**ANG2 protein (ANG2), Bos taurus [A6H6X2]**

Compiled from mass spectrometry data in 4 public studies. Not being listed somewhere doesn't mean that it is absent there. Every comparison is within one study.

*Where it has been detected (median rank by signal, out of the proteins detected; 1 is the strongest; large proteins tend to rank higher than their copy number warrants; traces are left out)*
* milk  rank 220 of 410 (2 studies, 170 to 270)
* milk (Bos mutus with Bos taurus)  rank 220 of 410 (1 study)
* yogurt (microbial community with Bos taurus)  rank 300 of 580 (1 study)
* Brie cheese (microbial community with Bos taurus)  rank 590 of 1400 (1 study)
* sperm  rank 940 of 1700 (1 study)

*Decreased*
* TNFα/IL-6/sIL-6R cytokines vs untreated, in culture medium of knee articular cartilage explants from 1-2-week-old calves: 2.2-fold (n=3)